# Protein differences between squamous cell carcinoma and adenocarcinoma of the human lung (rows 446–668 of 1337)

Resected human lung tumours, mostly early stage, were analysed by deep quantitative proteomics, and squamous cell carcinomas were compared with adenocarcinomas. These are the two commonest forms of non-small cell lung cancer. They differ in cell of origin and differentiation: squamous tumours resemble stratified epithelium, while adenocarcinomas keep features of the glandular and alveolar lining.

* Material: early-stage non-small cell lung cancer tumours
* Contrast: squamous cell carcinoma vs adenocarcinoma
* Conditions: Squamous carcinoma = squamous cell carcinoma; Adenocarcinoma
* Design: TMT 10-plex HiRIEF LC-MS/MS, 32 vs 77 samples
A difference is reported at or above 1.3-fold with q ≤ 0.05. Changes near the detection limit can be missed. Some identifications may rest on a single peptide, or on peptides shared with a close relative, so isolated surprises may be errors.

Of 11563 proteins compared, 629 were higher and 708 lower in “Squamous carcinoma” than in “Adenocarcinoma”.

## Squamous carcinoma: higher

| Symbol | Accession | Name | Factor | Consistent replicates | q |
| --- | --- | --- | --- | --- | --- |
| TPX2 | Q9ULW0 | Targeting protein for Xklp2 | 1.6-fold | 27/32 | 1e-07 |
| PGAP1 | Q75T13 | GPI inositol-deacylase | 1.6-fold | 29/32 | 3e-10 |
| MMS22L | ENSP00000358254.2 | MMS22 like, DNA repair protein | 1.6-fold | 28/32 | 1e-09 |
| CDK1 | P06493 | Cyclin-dependent kinase 1 | 1.6-fold | 27/32 | 4e-07 |
| SH3RF2 | Q8TEC5 | E3 ubiquitin-protein ligase SH3RF2 | 1.6-fold | 21/24 | 0.004 |
| MARCKS | P29966 | Myristoylated alanine-rich C-kinase substrate | 1.6-fold | 29/32 | 2e-08 |
| CENPH | ENSP00000426014.1 | centromere protein H | 1.6-fold | 27/32 | 5e-08 |
| SDC1 | P18827 | Syndecan-1 | 1.6-fold | 26/32 | 3e-07 |
| LIG1 | P18858 | DNA ligase 1 | 1.6-fold | 25/32 | 2e-07 |
| MTA1 | Q13330 | Metastasis-associated protein MTA1 | 1.6-fold | 27/30 | 4e-07 |
| GINS4 | Q9BRT9 | DNA replication complex GINS protein SLD5 | 1.6-fold | 28/32 | 8e-09 |
| IGSF9 | Q9P2J2 | Protein turtle homolog A | 1.6-fold | 17/24 | 0.0001 |
| CIP2A | Q8TCG1 | Protein CIP2A | 1.5-fold | 29/32 | 5e-09 |
| ZNF711 | Q9Y462 | Zinc finger protein 711 | 1.5-fold | 17/22 | 9e-06 |
| CNTN1 | Q12860 | Contactin-1 | 1.5-fold | 25/32 | 4e-08 |
| IGFBP5 | P24593 | Insulin-like growth factor-binding protein 5 | 1.5-fold | 24/32 | 3e-05 |
| CENPM | Q9NSP4 | Centromere protein M | 1.5-fold | 28/32 | 1e-09 |
| LAMB3 | Q13751 | Laminin subunit beta-3 | 1.5-fold | 24/32 | 0.0001 |
| RACGAP1 | Q9H0H5 | Rac GTPase-activating protein 1 | 1.5-fold | 25/32 | 0.0001 |
| SLC38A5 | Q8WUX1 | Sodium-coupled neutral amino acid transporter 5 | 1.5-fold | 19/24 | 0.0001 |
| SGK1 | O00141 | Serine/threonine-protein kinase Sgk1 | 1.5-fold | 29/32 | 2e-09 |
| KCTD1 | ENSP00000463041.2 | potassium channel tetramerization domain containing 1 | 1.5-fold | 27/32 | 2e-07 |
| GINS3 | Q9BRX5 | DNA replication complex GINS protein PSF3 | 1.5-fold | 27/32 | 3e-07 |
| NUF2 | Q9BZD4 | Kinetochore protein Nuf2 | 1.5-fold | 25/32 | 2e-08 |
| FZD6 | O60353 | Frizzled-6 | 1.5-fold | 29/32 | 2e-10 |
| CKAP2L | Q8IYA6 | Cytoskeleton-associated protein 2-like | 1.5-fold | 24/32 | 4e-06 |
| TMEM132A | Q24JP5 | Transmembrane protein 132A | 1.5-fold | 30/32 | 4e-11 |
| MCM5 | P33992 | DNA replication licensing factor MCM5 | 1.5-fold | 26/32 | 2e-09 |
| GINS2 | Q9Y248 | DNA replication complex GINS protein PSF2 | 1.5-fold | 27/32 | 1e-07 |
| RAD51AP1 | Q96B01 | RAD51-associated protein 1 | 1.5-fold | 28/32 | 1e-09 |
| ATP1B3 | P54709 | Sodium/potassium-transporting ATPase subunit beta-3 | 1.5-fold | 32/32 | 6e-24 |
| ATAD5 | Q96QE3 | ATPase family AAA domain-containing protein 5 | 1.5-fold | 27/32 | 6e-09 |
| KIF20A | O95235 | Kinesin-like protein KIF20A | 1.5-fold | 27/32 | 6e-08 |
| PCDHB14 | Q9Y5E9 | Protocadherin beta-14 | 1.5-fold | 18/22 | 2e-05 |
| DSG2 | Q14126 | Desmoglein-2 | 1.5-fold | 27/32 | 1e-06 |
| PDPN | ENSP00000422977.1 | podoplanin | 1.5-fold | 27/32 | 9e-06 |
| APOBEC3B | Q9UH17 | DNA dC->dU-editing enzyme APOBEC-3B | 1.5-fold | 25/32 | 4e-06 |
| ANLN | Q9NQW6 | Anillin | 1.5-fold | 25/32 | 8e-06 |
| IGFBP2 | P18065 | Insulin-like growth factor-binding protein 2 | 1.5-fold | 24/32 | 5e-06 |
| KNTC1 | P50748 | Kinetochore-associated protein 1 | 1.5-fold | 28/32 | 2e-08 |
| MELTF | P08582 | Melanotransferrin | 1.5-fold | 24/32 | 1e-05 |
| EGFR | P00533 | Epidermal growth factor receptor | 1.5-fold | 25/32 | 3e-06 |
| PHF24 | Q9UPV7 | PHD finger protein 24 | 1.5-fold | 20/22 | 2e-06 |
| SP6 | Q3SY56 | Transcription factor Sp6 | 1.5-fold | 24/28 | 2e-06 |
| TSHZ2 | Q9NRE2 | Teashirt homolog 2 | 1.5-fold | 16/20 | 8e-05 |
| CCND2 | P30279 | G1/S-specific cyclin-D2 | 1.5-fold | 21/28 | 2e-05 |
| FAM83D | Q9H4H8 | Protein FAM83D | 1.5-fold | 28/32 | 2e-10 |
| SLC7A1 | P30825 | High affinity cationic amino acid transporter 1 | 1.5-fold | 31/32 | 2e-10 |
| TET3 | ENSP00000307803.8 | tet methylcytosine dioxygenase 3 | 1.5-fold | 29/32 | 3e-10 |
| TPD52L1 | Q16890 | Tumor protein D53 | 1.5-fold | 25/32 | 4e-05 |
| MICALL1 | Q8N3F8 | MICAL-like protein 1 | 1.5-fold | 30/32 | 6e-12 |
| WDHD1 | O75717 | WD repeat and HMG-box DNA-binding protein 1 | 1.5-fold | 26/32 | 6e-08 |
| IGSF3 | O75054 | Immunoglobulin superfamily member 3 | 1.5-fold | 28/32 | 1e-09 |
| IGLV6-57 | P01721 | Immunoglobulin lambda variable 6-57 | 1.5-fold | 26/32 | 0.0007 |
| CHST2 | Q9Y4C5 | Carbohydrate sulfotransferase 2 | 1.5-fold | 24/32 | 0.0001 |
| FAM83H | Q6ZRV2 | Protein FAM83H | 1.5-fold | 27/32 | 2e-10 |
| CENPP | Q6IPU0 | Centromere protein P | 1.5-fold | 22/24 | 1e-07 |
| KAZN | Q674X7 | Kazrin | 1.5-fold | 21/24 | 4e-05 |
| SLC6A9 | ENSP00000434460.1 | solute carrier family 6 member 9 | 1.5-fold | 29/32 | 1e-09 |
| PRIM1 | P49642 | DNA primase small subunit | 1.5-fold | 28/32 | 4e-09 |
| ATAD2 | Q6PL18 | ATPase family AAA domain-containing protein 2 | 1.5-fold | 25/32 | 3e-07 |
| FABP5 | Q01469 | Fatty acid-binding protein 5 | 1.5-fold | 26/32 | 1e-07 |
| DSCC1 | Q9BVC3 | Sister chromatid cohesion protein DCC1 | 1.5-fold | 25/32 | 2e-07 |
| POLE | Q07864 | DNA polymerase epsilon catalytic subunit A | 1.5-fold | 26/32 | 1e-07 |
| DDR1 | Q08345 | Epithelial discoidin domain-containing receptor 1 | 1.5-fold | 22/30 | 5e-05 |
| METTL8 | ENSP00000364407.3 | methyltransferase like 8 | 1.5-fold | 29/32 | 2e-10 |
| TUFT1 | Q9NNX1 | Tuftelin | 1.5-fold | 28/30 | 2e-09 |
| CDH3 | P22223 | Cadherin-3 | 1.5-fold | 29/32 | 1e-07 |
| SRGAP3 | O43295 | SLIT-ROBO Rho GTPase-activating protein 3 | 1.5-fold | 28/32 | 2e-10 |
| NCBP2AS2 | Q69YL0 | Protein NCBP2AS2 | 1.5-fold | 25/30 | 3e-08 |
| STXBP6 | Q8NFX7 | Syntaxin-binding protein 6 | 1.5-fold | 23/32 | 3e-05 |
| RAD51C | ENSP00000463121.1 | RAD51 paralog C | 1.5-fold | 26/30 | 3e-08 |
| APEX2 | Q9UBZ4 | DNA-(apurinic or apyrimidinic site) endonuclease 2 | 1.5-fold | 25/30 | 2e-08 |
| SCML2 | Q9UQR0 | Sex comb on midleg-like protein 2 | 1.5-fold | 26/32 | 5e-07 |
| GLI3 | P10071 | Transcriptional activator GLI3 | 1.5-fold | 26/32 | 6e-05 |
| PRIM2 | P49643 | DNA primase large subunit | 1.5-fold | 28/32 | 8e-10 |
| STON2 | ENSP00000267540.2 | stonin 2 | 1.5-fold | 29/32 | 8e-11 |
| MAGED4 | Q96JG8 | Melanoma-associated antigen D4 | 1.5-fold | 27/32 | 1e-05 |
| FIRRM | Q9NSG2 | FIGNL1-interacting regulator of recombination and mitosis | 1.5-fold | 24/32 | 2e-06 |
| FOSL2 | P15408 | Fos-related antigen 2 | 1.5-fold | 28/32 | 3e-07 |
| ZRANB3 | Q5FWF4 | DNA annealing helicase and endonuclease ZRANB3 | 1.5-fold | 24/28 | 5e-07 |
| HMCES | Q96FZ2 | Abasic site processing protein HMCES | 1.5-fold | 27/32 | 1e-11 |
| GTSE1 | Q9NYZ3 | G2 and S phase-expressed protein 1 | 1.5-fold | 25/32 | 1e-06 |
| HK2 | P52789 | Hexokinase-2 | 1.5-fold | 25/32 | 1e-05 |
| PLD1 | Q13393 | Phospholipase D1 | 1.5-fold | 28/32 | 2e-07 |
| EIF4G1 | Q04637 | Eukaryotic translation initiation factor 4 gamma 1 | 1.5-fold | 28/32 | 1e-08 |
| NUSAP1 | Q9BXS6 | Nucleolar and spindle-associated protein 1 | 1.5-fold | 25/32 | 1e-06 |
| CCNB1 | P14635 | G2/mitotic-specific cyclin-B1 | 1.5-fold | 25/32 | 4e-05 |
| SENP5 | Q96HI0 | Sentrin-specific protease 5 | 1.5-fold | 25/28 | 3e-08 |
| B3GNT5 | Q9BYG0 | Lactosylceramide 1,3-N-acetyl-beta-D-glucosaminyltransferase | 1.5-fold | 26/32 | 6e-08 |
| DEPDC1 | Q5TB30 | DEP domain-containing protein 1A | 1.5-fold | 13/17 | 0.009 |
| OTX2 | P32243 | Homeobox protein OTX2 | 1.5-fold | 14/18 | 0.003 |
| ADGRL3 | Q9HAR2 | Adhesion G protein-coupled receptor L3 | 1.5-fold | 15/20 | 0.006 |
| RND3 | P61587 | Rho-related GTP-binding protein RhoE | 1.5-fold | 30/32 | 4e-08 |
| CENPF | P49454 | Centromere protein F | 1.5-fold | 25/32 | 9e-07 |
| LSG1 | Q9H089 | Large subunit GTPase 1 homolog | 1.5-fold | 31/32 | 2e-14 |
| ERCC6L | Q2NKX8 | DNA excision repair protein ERCC-6-like | 1.5-fold | 25/32 | 1e-06 |
| RAD54B | Q9Y620 | DNA repair and recombination protein RAD54B | 1.5-fold | 23/32 | 5e-05 |
| TONSL | Q96HA7 | Tonsoku-like protein | 1.5-fold | 24/32 | 2e-08 |
| CENPQ | Q7L2Z9 | Centromere protein Q | 1.5-fold | 23/26 | 2e-09 |
| ESF1 | Q9H501 | ESF1 homolog | 1.5-fold | 26/32 | 1e-05 |
| RAD51 | Q06609 | DNA repair protein RAD51 homolog 1 | 1.5-fold | 25/30 | 3e-07 |
| IGKV3D-20 | A0A0C4DH25 | Immunoglobulin kappa variable 3D-20 | 1.5-fold | 27/32 | 1e-05 |
| FAM111B | Q6SJ93 | Serine protease FAM111B | 1.5-fold | 24/32 | 7e-07 |
| APOBEC3A | P31941 | DNA dC->dU-editing enzyme APOBEC-3A | 1.5-fold | 25/32 | 3e-05 |
| DLGAP5 | Q15398 | Disks large-associated protein 5 | 1.5-fold | 24/32 | 3e-05 |
| KIF15 | Q9NS87 | Kinesin-like protein KIF15 | 1.5-fold | 27/32 | 3e-07 |
| UCK2 | Q9BZX2 | Uridine-cytidine kinase 2 | 1.5-fold | 30/32 | 1e-08 |
| KLF4 | O43474 | Krueppel-like factor 4 | 1.5-fold | 23/24 | 5e-06 |
| NCAPD3 | P42695 | Condensin-2 complex subunit D3 | 1.5-fold | 27/32 | 9e-08 |
| TRIM28 | ENSP00000471303.1 | tripartite motif containing 28 | 1.5-fold | 24/28 | 7e-05 |

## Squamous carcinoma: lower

| Gene name | Accession | Description | Factor | Consistent replicates | q |
| --- | --- | --- | --- | --- | --- |
| DMGDH | Q9UI17 | Dimethylglycine dehydrogenase, mitochondrial | 1.6-fold | 31/32 | 0.0001 |
| CLDN23 | Q96B33 | Claudin-23 | 1.6-fold | 25/28 | 2e-05 |
| ERBB3 | P21860 | Receptor tyrosine-protein kinase erbB-3 | 1.6-fold | 27/32 | 5e-08 |
| MYO6 | ENSP00000358992.1 | myosin VI | 1.6-fold | 27/32 | 4e-06 |
| SHE | Q5VZ18 | SH2 domain-containing adapter protein E | 1.6-fold | 29/32 | 6e-06 |
| SULT1A2 | P50226 | Sulfotransferase 1A2 | 1.6-fold | 23/26 | 5e-05 |
| HS6ST2 | Q96MM7 | Heparan-sulfate 6-O-sulfotransferase 2 | 1.6-fold | 26/32 | 0.0001 |
| MGLL | Q99685 | Monoglyceride lipase | 1.6-fold | 31/32 | 1e-06 |
| TFPI | P10646 | Tissue factor pathway inhibitor | 1.6-fold | 27/32 | 0.0003 |
| NQO1 | P15559 | NAD(P)H dehydrogenase [quinone] 1 | 1.6-fold | 26/32 | 0.007 |
| CYB561 | ENSP00000464520.1 | cytochrome b561 | 1.6-fold | 31/32 | 8e-10 |
| ATP8A1 | Q9Y2Q0 | Phospholipid-transporting ATPase IA | 1.5-fold | 30/32 | 1e-06 |
| TMEM63A | O94886 | Mechanosensitive cation channel TMEM63A | 1.5-fold | 31/32 | 1e-10 |
| EGFL7 | Q9UHF1 | Epidermal growth factor-like protein 7 | 1.5-fold | 25/30 | 0.005 |
| SCN7A | ENSP00000386796.1 | sodium voltage-gated channel alpha subunit 7 | 1.5-fold | 25/32 | 0.001 |
| PTER | Q96BW5 | N-acetyltaurine hydrolase | 1.5-fold | 31/32 | 7e-08 |
| GCNT2 | Q8N0V5 | N-acetyllactosaminide beta-1,6-N-acetylglucosaminyl-transferase | 1.5-fold | 28/30 | 2e-06 |
| AK1 | P00568 | Adenylate kinase isoenzyme 1 | 1.5-fold | 30/32 | 3e-06 |
| CEACAM5 | P06731 | Cell adhesion molecule CEACAM5 | 1.5-fold | 24/28 | 0.04 |
| PLEKHS1 | Q5SXH7 | Pleckstrin homology domain-containing family S member 1 | 1.5-fold | 25/31 | 0.009 |
| SYTL5 | Q8TDW5 | Synaptotagmin-like protein 5 | 1.5-fold | 17/20 | 0.03 |
| GDPD3 | Q7L5L3 | Lysophospholipase D GDPD3 | 1.5-fold | 28/32 | 0.007 |
| ECHDC3 | Q96DC8 | Enoyl-CoA hydratase domain-containing protein 3, mitochondrial | 1.5-fold | 29/32 | 7e-05 |
| AGA | P20933 | N(4)-(beta-N-acetylglucosaminyl)-L-asparaginase | 1.5-fold | 31/32 | 1e-05 |
| RAP1GAP | P47736 | Rap1 GTPase-activating protein 1 | 1.5-fold | 18/22 | 0.003 |
| AHCYL2 | Q96HN2 | Adenosylhomocysteinase 3 | 1.5-fold | 31/32 | 4e-07 |
| BCAS1 | O75363 | Breast carcinoma-amplified sequence 1 | 1.5-fold | 26/32 | 0.009 |
| HLA-DMA | P28067 | HLA class II histocompatibility antigen, DM alpha chain | 1.5-fold | 28/32 | 3e-06 |
| HNMT | P50135 | Histamine N-methyltransferase | 1.5-fold | 32/32 | 2e-09 |
| EPB41 | ENSP00000496077.1 | erythrocyte membrane protein band 4.1 | 1.5-fold | 27/32 | 9e-05 |
| UNC13B | ENSP00000490228.1 | unc-13 homolog B | 1.5-fold | 31/32 | 5e-10 |
| GGT1 | ENSP00000248923.4 | gamma-glutamyltransferase 1 | 1.5-fold | 28/32 | 8e-07 |
| SH2D4A | Q9H788 | SH2 domain-containing protein 4A | 1.5-fold | 31/32 | 1e-08 |
| HPN | P05981 | Serine protease hepsin | 1.5-fold | 15/16 | 0.0001 |
| ALDH6A1 | Q02252 | Methylmalonate-semialdehyde/malonate-semialdehyde dehydrogenase [acylating], mitochondrial | 1.5-fold | 32/32 | 1e-08 |
| CD207 | Q9UJ71 | C-type lectin domain family 4 member K | 1.5-fold | 28/32 | 0.03 |
| ENSP00000481127.1 | ENSP00000481127.1 |  | 1.5-fold | 23/24 | 0.02 |
| FOXA2 | Q9Y261 | Hepatocyte nuclear factor 3-beta | 1.5-fold | 20/22 | 0.0003 |
| ARFIP1 | P53367 | Arfaptin-1 | 1.5-fold | 30/32 | 4e-11 |
| IL6ST | ENSP00000338799.5 | interleukin 6 signal transducer | 1.5-fold | 32/32 | 4e-12 |
| ASL | P04424 | Argininosuccinate lyase | 1.5-fold | 31/32 | 1e-08 |
| FAM177A1 | Q8N128 | Protein FAM177A1 | 1.5-fold | 31/32 | 3e-07 |
| S100A1 | P23297 | Protein S100-A1 | 1.5-fold | 22/30 | 0.01 |
| GDF15 | Q99988 | Growth/differentiation factor 15 | 1.5-fold | 30/32 | 0.0002 |
| CRLF1 | O75462 | Cytokine receptor-like factor 1 | 1.5-fold | 30/32 | 0.003 |
| ADH1B | P00325 | All-trans-retinol dehydrogenase [NAD(+)] ADH1B | 1.5-fold | 24/32 | 0.004 |
| PYROXD2 | Q8N2H3 | Pyridine nucleotide-disulfide oxidoreductase domain-containing protein 2 | 1.5-fold | 29/32 | 0.0002 |
| SNCG | O76070 | Gamma-synuclein | 1.5-fold | 26/32 | 0.006 |
| PCBD1 | P61457 | Pterin-4-alpha-carbinolamine dehydratase | 1.5-fold | 31/32 | 3e-12 |
| FGL1 | Q08830 | Fibrinogen-like protein 1 | 1.5-fold | 24/32 | 0.01 |
| ACSM4 | P0C7M7 | Acyl-coenzyme A synthetase ACSM4, mitochondrial | 1.5-fold | 20/22 | 0.002 |
| AFDN | ENSP00000423035.1 | afadin, adherens junction formation factor | 1.5-fold | 28/32 | 6e-06 |
| C11orf54 | Q9H0W9 | Ester hydrolase C11orf54 | 1.5-fold | 29/32 | 3e-07 |
| STUM | Q69YW2 | Protein stum homolog | 1.5-fold | 23/26 | 0.0009 |
| PARM1 | Q6UWI2 | Prostate androgen-regulated mucin-like protein 1 | 1.5-fold | 28/30 | 2e-06 |
| KRAS | P01116 | GTPase KRas | 1.5-fold | 31/32 | 0.0002 |
| MROH6 | A6NGR9 | Maestro heat-like repeat-containing protein family member 6 | 1.5-fold | 16/20 | 0.03 |
| SPTB | P11277 | Spectrin beta chain, erythrocytic | 1.5-fold | 29/30 | 0.0006 |
| SIAE | Q9HAT2 | Sialate O-acetylesterase | 1.5-fold | 28/32 | 2e-06 |
| VIL1 | P09327 | Villin-1 | 1.5-fold | 30/32 | 0.006 |
| MFAP4 | P55083 | Microfibril-associated glycoprotein 4 | 1.5-fold | 28/32 | 0.003 |
| PPP1R14A | Q96A00 | Protein phosphatase 1 regulatory subunit 14A | 1.5-fold | 25/32 | 0.0006 |
| BAAT | Q14032 | Bile acid-CoA:amino acid N-acyltransferase | 1.5-fold | 23/28 | 0.02 |
| NAALADL2 | Q58DX5 | Inactive N-acetylated-alpha-linked acidic dipeptidase-like protein 2 | 1.5-fold | 30/32 | 2e-07 |
| NAPEPLD | Q6IQ20 | N-acyl-phosphatidylethanolamine-hydrolyzing phospholipase D | 1.5-fold | 32/32 | 4e-09 |
| STARD10 | Q9Y365 | START domain-containing protein 10 | 1.5-fold | 28/32 | 2e-05 |
| SLC37A1 | P57057 | Glucose-6-phosphate exchanger SLC37A1 | 1.5-fold | 29/32 | 1e-08 |
| OGN | P20774 | Mimecan | 1.5-fold | 26/32 | 0.005 |
| NOS3 | P29474 | Nitric oxide synthase 3 | 1.5-fold | 30/32 | 0.003 |
| SMCO3 | A2RU48 | Single-pass membrane and coiled-coil domain-containing protein 3 | 1.5-fold | 23/28 | 9e-05 |
| KIF13B | Q9NQT8 | Kinesin-like protein KIF13B | 1.5-fold | 32/32 | 3e-11 |
| LGALS4 | P56470 | Galectin-4 | 1.5-fold | 27/32 | 0.03 |
| CTSO | P43234 | Cathepsin O | 1.5-fold | 28/32 | 4e-06 |
| RBKS | Q9H477 | Ribokinase | 1.5-fold | 31/32 | 6e-08 |
| C11orf52 | Q96A22 | Uncharacterized protein C11orf52 | 1.5-fold | 13/16 | 0.005 |
| TMEM62 | ENSP00000458098.1 | transmembrane protein 62 | 1.5-fold | 31/32 | 1e-09 |
| GALNT12 | Q8IXK2 | Polypeptide N-acetylgalactosaminyltransferase 12 | 1.5-fold | 30/32 | 2e-06 |
| ADH1C | P00326 | Alcohol dehydrogenase 1C | 1.5-fold | 24/32 | 0.006 |
| ZBTB16 | Q05516 | Zinc finger and BTB domain-containing protein 16 | 1.5-fold | 13/16 | 0.01 |
| SLC44A3 | ENSP00000436661.1 | solute carrier family 44 member 3 | 1.5-fold | 26/28 | 1e-05 |
| S100P | P25815 | Protein S100-P | 1.5-fold | 25/32 | 0.01 |
| EEF1A2 | Q05639 | Elongation factor 1-alpha 2 | 1.5-fold | 27/32 | 0.003 |
| KIAA0408 | Q6ZU52 | Uncharacterized protein KIAA0408 | 1.5-fold | 26/32 | 0.002 |
| PYGB | P11216 | Glycogen phosphorylase, brain form | 1.5-fold | 29/32 | 2e-06 |
| QSOX1 | O00391 | Sulfhydryl oxidase 1 | 1.5-fold | 28/32 | 1e-05 |
| CPS1 | P31327 | Carbamoyl-phosphate synthase [ammonia], mitochondrial | 1.5-fold | 25/32 | 0.03 |
| GCNT3 | O95395 | Beta-1,3-galactosyl-O-glycosyl-glycoprotein beta-1,6-N-acetylglucosaminyltransferase 3 | 1.5-fold | 26/32 | 0.004 |
| SLC7A2 | P52569 | Cationic amino acid transporter 2 | 1.5-fold | 28/32 | 0.004 |
| PYGM | P11217 | Glycogen phosphorylase, muscle form | 1.5-fold | 24/32 | 0.005 |
| ACBD5 | Q5T8D3 | Acyl-CoA-binding domain-containing protein 5 | 1.5-fold | 29/32 | 2e-06 |
| ME3 | Q16798 | NADP-dependent malic enzyme, mitochondrial | 1.5-fold | 28/32 | 3e-09 |
| HSD17B6 | O14756 | 17-beta-hydroxysteroid dehydrogenase type 6 | 1.5-fold | 26/32 | 0.006 |
| ALDH3B1 | P43353 | Aldehyde dehydrogenase family 3 member B1 | 1.5-fold | 28/32 | 3e-07 |
| HIBADH | P31937 | 3-hydroxyisobutyrate dehydrogenase, mitochondrial | 1.5-fold | 29/32 | 1e-06 |
| STS | ENSP00000217961.4 | steroid sulfatase | 1.5-fold | 27/32 | 2e-05 |
| RRAD | P55042 | GTP-binding protein RAD | 1.5-fold | 25/32 | 7e-05 |
| ALDH2 | P05091 | Aldehyde dehydrogenase, mitochondrial | 1.5-fold | 26/32 | 4e-05 |
| HSD17B11 | Q8NBQ5 | Estradiol 17-beta-dehydrogenase 11 | 1.5-fold | 32/32 | 8e-08 |
| PCDH1 | Q08174 | Protocadherin-1 | 1.5-fold | 29/32 | 3e-08 |
| CDH17 | Q12864 | Cadherin-17 | 1.5-fold | 25/32 | 0.02 |
| PRSS8 | Q16651 | Prostasin | 1.5-fold | 30/32 | 7e-07 |
| CD2AP | Q9Y5K6 | CD2-associated protein | 1.5-fold | 32/32 | 5e-13 |
| HID1 | Q8IV36 | Protein HID1 | 1.5-fold | 30/32 | 1e-10 |
| PDGFD | Q9GZP0 | Platelet-derived growth factor D | 1.5-fold | 19/24 | 0.003 |
| LRRC20 | Q8TCA0 | Leucine-rich repeat-containing protein 20 | 1.5-fold | 31/32 | 3e-10 |
| FBLN5 | Q9UBX5 | Fibulin-5 | 1.5-fold | 26/32 | 0.0009 |
| CYP27B1 | O15528 | 25-hydroxyvitamin D-1 alpha hydroxylase, mitochondrial | 1.5-fold | 12/16 | 0.04 |
| ENPP4 | Q9Y6X5 | Bis(5'-adenosyl)-triphosphatase ENPP4 | 1.5-fold | 32/32 | 6e-13 |
| RUNDC1 | Q96C34 | RUN domain-containing protein 1 | 1.5-fold | 31/32 | 4e-09 |
| SLC47A1 | Q96FL8 | Multidrug and toxin extrusion protein 1 | 1.5-fold | 27/32 | 0.0003 |
| CRIP2 | P52943 | Cysteine-rich protein 2 | 1.5-fold | 27/32 | 2e-06 |
| P2RY14 | Q15391 | P2Y purinoceptor 14 | 1.5-fold | 21/28 | 0.0003 |